**Rattus norvegicus Histone H2A (Hist2h2ab) [D3ZWE0]**

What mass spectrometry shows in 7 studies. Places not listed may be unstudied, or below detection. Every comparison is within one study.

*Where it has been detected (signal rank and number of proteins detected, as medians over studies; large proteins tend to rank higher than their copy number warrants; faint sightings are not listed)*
brain — no. 1400 of 5700 (2 studies, 210 to 2600)
thymus — no. 1600 of 3800 (1 study)
heart — no. 2100 of 4400 (2 studies, 680 to 3600)
PC12 cells — no. 2000 of 3600 (1 study)

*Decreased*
membrane-enriched fraction of rat L6 myoblast cell line differentiated into myotubes | 7-day myotubes vs undifferentiated myoblasts | 1.6× (n=3)